## Etiocholanolone glucuronide

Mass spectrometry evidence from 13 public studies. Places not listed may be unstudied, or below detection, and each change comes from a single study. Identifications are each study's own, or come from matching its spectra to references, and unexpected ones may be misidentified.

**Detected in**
* blood plasma (Homo sapiens) | 10 studies
* blood serum (Homo sapiens) | 2 studies
* urine (Homo sapiens) | 2 studies
* blood plasma (Mus musculus) | 1 study